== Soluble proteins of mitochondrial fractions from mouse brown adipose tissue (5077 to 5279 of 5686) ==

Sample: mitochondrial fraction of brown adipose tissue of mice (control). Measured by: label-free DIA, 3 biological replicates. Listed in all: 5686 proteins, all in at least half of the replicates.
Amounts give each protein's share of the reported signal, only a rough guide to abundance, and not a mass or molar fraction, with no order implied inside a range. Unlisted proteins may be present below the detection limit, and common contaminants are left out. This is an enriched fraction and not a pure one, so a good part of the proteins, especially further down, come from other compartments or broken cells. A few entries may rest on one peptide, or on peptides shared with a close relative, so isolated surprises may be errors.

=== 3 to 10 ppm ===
Abca1 Phospholipid-transporting ATPase ABCA1
Abhd17a Alpha/beta hydrolase domain-containing protein 17A
Abhd3 Phospholipase ABHD3
Adam9 Disintegrin and metalloproteinase domain-containing protein 9
Adck2 Uncharacterized aarF domain-containing protein kinase 2
Adgre1 Adhesion G protein-coupled receptor E1
Aida Axin interactor, dorsalization-associated protein
Aif1 Allograft inflammatory factor 1
Aldh18a1 Delta-1-pyrroline-5-carboxylate synthase
Anapc1 Anaphase-promoting complex subunit 1
Antxr2 Anthrax toxin receptor 2
Anxa8 Annexin A8
Ap1g2 AP-1 complex subunit gamma-like 2
Apoc2 Apolipoprotein C-II
Arf2 ADP-ribosylation factor 2
Arhgap12 Rho GTPase-activating protein 12
Arhgef11 Rho guanine nucleotide exchange factor (GEF) 11
Arhgef28 Rho guanine nucleotide exchange factor 28
Armc6 Armadillo repeat-containing protein 6
Armc8 Armadillo repeat-containing protein 8
Arpp19 cAMP-regulated phosphoprotein 19
Asah2 Neutral ceramidase
Asrgl1 Isoaspartyl peptidase/L-asparaginase
Atxn10 Ataxin-10
Avl9 Late secretory pathway protein AVL9 homolog
Bid BH3-interacting domain death agonist
Bola2 BolA-like protein 2
Brat1 Integrator complex assembly factor BRAT1
Bsdc1 BSD domain-containing protein 1
Btaf1 B-TFIID TATA-box-binding protein-associated factor 1
Bysl Bystin
Ca13 Carbonic anhydrase 13
Cap2 Adenylyl cyclase-associated protein 2
Ccdc50 Coiled-coil domain-containing protein 50
Ccl6 C-C motif chemokine 6
Ccs Copper chaperone for superoxide dismutase
Cd180 CD180 antigen
Cdc123 Translation initiation factor eIF2 assembly protein
Cdc42bpa Serine/threonine-protein kinase MRCK alpha
Cdip1 Cell death-inducing p53-target protein 1
Ceacam2 Cell adhesion molecule CEACAM2
Chmp1b1 Charged multivesicular body protein 1B1
Colec12 Collectin-12
Commd1 COMM domain-containing protein 1
Commd4 COMM domain-containing protein 4
Copz2 Coatomer subunit zeta-2
Dbnl Drebrin-like protein
Dcp1a mRNA-decapping enzyme 1A
Ddhd1 Phospholipase DDHD1
Ddx39a ATP-dependent RNA helicase DDX39A
Ddx47 Probable ATP-dependent RNA helicase DDX47
Dennd6a Protein DENND6A
Dis3l2 DIS3-like exonuclease 2
Dlc1 Rho GTPase-activating protein 7
Dlgap4 Disks large-associated protein 4
Drap1 Dr1-associated corepressor
Dvl1 Segment polarity protein dishevelled homolog DVL-1
Dynlt1 Dynein light chain Tctex-type 1
Eci3 Enoyl-CoA delta isomerase 3, peroxisomal
Efna5 Ephrin-A5
Ehbp1 EH domain-binding protein 1
Eif2ak4 eIF-2-alpha kinase GCN2
Elovl1 Very long chain fatty acid elongase 1
Epb41l3 Band 4.1-like protein 3
Erlin1 Erlin-1
Evi5l Ecotropic viral integration site 5-like
Extl2 Exostosin-like 2
Fam234b Protein FAM234B
Fas Tumor necrosis factor receptor superfamily member 6
Fcsk L-fucose kinase
Fgf1 Fibroblast growth factor 1
Fkbp5 Peptidyl-prolyl cis-trans isomerase FKBP5
Fntb Protein farnesyltransferase subunit beta
Gabarap Gamma-aminobutyric acid receptor-associated protein
Gap43 Neuromodulin
Gbp3 Guanylate-binding protein 3
Gclc Glutamate--cysteine ligase catalytic subunit
Gdf10 Growth/differentiation factor 10
Gfod1 Glucose-fructose oxidoreductase domain-containing protein 1
Gigyf1 GRB10-interacting GYF protein 1
Gimap8 GTPase IMAP family member 8
Glyr1 Glyoxylate reductase 1 homolog
Gm29609 Predicted gene 29609
Gpn1 GPN-loop GTPase 1
Gpn2 GPN-loop GTPase 2
H2-DMa Class II histocompatibility antigen, M alpha chain
Hal Histidine ammonia-lyase
Hectd4 HECT domain E3 ubiquitin protein ligase 4
Heph Hephaestin
Hoga1 4-hydroxy-2-oxoglutarate aldolase, mitochondrial
Hsbp1 Heat shock factor-binding protein 1
Hsd3b7 3 beta-hydroxysteroid dehydrogenase type 7
Ifitm2 Interferon-induced transmembrane protein 2
Ighv1-85 Immunoglobulin heavy variable 1-85
Igkv12-44 Ig kappa chain V-V region MOPC 149
Igkv16-104 Immunoglobulin kappa variable 16-104
Impdh2 Inosine-5'-monophosphate dehydrogenase 2
Irf3 Interferon regulatory factor 3
Itih2 Inter-alpha-trypsin inhibitor heavy chain H2
Itpkb Kinase
Kcnb1 Potassium voltage-gated channel subfamily B member 1
Kif1b Kinesin-like protein KIF1B
Krtcap2 Dolichyl-diphosphooligosaccharide--protein glycosyltransferase subunit KCP2
Ldb3 LIM domain-binding protein 3
Lep Leptin
Lsm14a Protein LSM14 homolog A
Lyrm1 LYR motif-containing protein 1
Madd MAP kinase-activating death domain protein
Map3k11 Mitogen-activated protein kinase kinase kinase 11
Marcksl1 MARCKS-related protein
Marf1 Meiosis regulator and mRNA stability factor 1
Mib1 E3 ubiquitin-protein ligase MIB1
Mocs2 Molybdopterin synthase catalytic subunit
Mtmr1 Phosphatidylinositol-3-phosphate phosphatase MTMR1
Mtmr12 Myotubularin-related protein 12
Mtrf1 Peptide chain release factor 1, mitochondrial
Mzt2 Mitotic-spindle organizing protein 2
Naa40 N-alpha-acetyltransferase 40
Nelfa Negative elongation factor A
Nfkb2 Nuclear factor NF-kappa-B p100 subunit
Nfxl1 Nuclear transcription factor, X-box-binding-like 1
Nkiras1 NF-kappa-B inhibitor-interacting Ras-like protein 1
Nr3c1 Glucocorticoid receptor
Numa1 Nuclear mitotic apparatus protein 1
Oas1f 2'-5' oligoadenylate synthetase 1F
P18528 Ig heavy chain V region 6.96
P3h3 Prolyl 3-hydroxylase 3
Pfn2 Profilin-2
Phax Phosphorylated adapter RNA export protein
Pi4k2b Phosphatidylinositol 4-kinase type 2-beta
Pigl N-acetylglucosaminyl-phosphatidylinositol de-N-acetylase
Pik3ca Phosphatidylinositol 4,5-bisphosphate 3-kinase catalytic subunit alpha isoform
Pir Pirin
Pla2g4a Cytosolic phospholipase A2
Plcl2 Inactive phospholipase C-like protein 2
Pld2 Phospholipase D2
Poldip3 Polymerase delta-interacting protein 3
Ppat Amidophosphoribosyltransferase
Ppm1m Protein phosphatase 1M
Ppp6r2 Serine/threonine-protein phosphatase 6 regulatory subunit 2
Prpf6 Pre-mRNA-processing factor 6
Psmb10 Proteasome subunit beta type-10
Psmd13 26S proteasome non-ATPase regulatory subunit 13
Psmf1 Proteasome inhibitor PI31 subunit
Psmg1 Proteasome assembly chaperone 1
Ptpro Receptor-type tyrosine-protein phosphatase O
Rab27b Ras-related protein Rab-27B
Rap1gap Rap1 GTPase-activating protein 1
Rassf2 Ras association domain-containing protein 2
Rhbdf1 Inactive rhomboid protein 1
Rilp Rab-interacting lysosomal protein
Rit1 GTP-binding protein Rit1
Rlig1 RNA ligase 1
Rnase4 Ribonuclease 4
Rpp25l Ribonuclease P protein subunit p25-like protein
Rps6ka5 Ribosomal protein S6 kinase alpha-5
Rtl8b CAAX box 1 homolog A (Human)
Scamp5 Secretory carrier-associated membrane protein 5
Scara3 Scavenger receptor class A member 3
Sephs2 Selenide, water dikinase 2
Slc18b1 MFS-type transporter SLC18B1
Smc2 Structural maintenance of chromosomes protein 2
Smg1 Serine/threonine-protein kinase SMG1
Snx13 Sorting nexin-13
Snx24 Sorting nexin-24
Snx8 Sorting nexin-8
Spats2 Spermatogenesis-associated serine-rich protein 2
Stard3 StAR-related lipid transfer protein 3
Syk Tyrosine-protein kinase SYK
Tbc1d2b TBC1 domain family member 2B
Telo2 Telomere length regulation protein TEL2 homolog
Thada tRNA (32-2'-O)-methyltransferase regulator THADA
Tigar Fructose-2,6-bisphosphatase TIGAR
Tmem141 Transmembrane protein 141
Tmem165 Putative divalent cation/proton antiporter TMEM165
Tmem35a Novel acetylcholine receptor chaperone
Tnip2 TNFAIP3-interacting protein 2
Tpst1 Protein-tyrosine sulfotransferase 1
Tram1 Translocating chain-associated membrane protein 1
Trpm7 Transient receptor potential cation channel subfamily M member 7
Trpv4 Transient receptor potential cation channel subfamily V member 4
Tsc2 Tuberin
Ttc28 Tetratricopeptide repeat protein 28
Tubgcp3 Gamma-tubulin complex component 3
U2af1 Splicing factor U2AF 35 kDa subunit
Ube2o (E3-independent) E2 ubiquitin-conjugating enzyme UBE2O
Ube2v2 Ubiquitin-conjugating enzyme E2 variant 2
Ulk3 Serine/threonine-protein kinase ULK3
Unc45b Protein unc-45 homolog B
Uri1 Unconventional prefoldin RPB5 interactor
Usp16 Ubiquitin carboxyl-terminal hydrolase 16
Uvrag UV radiation resistance-associated protein
Vezt Vezatin
Vma12 Vacuolar ATPase assembly protein VMA12
Vps37a Vacuolar protein sorting-associated protein 37A
Vrk3 Serine/threonine-protein kinase VRK3
Wdfy2 WD repeat and FYVE domain-containing protein 2
Wdr44 WD repeat-containing protein 44
Wipf1 WAS/WASL-interacting protein family member 1
Xxylt1 Xyloside xylosyltransferase 1
Zc2hc1a Zinc finger C2HC domain-containing protein 1A
Zfand1 AN1-type zinc finger protein 1
Zyx Zyxin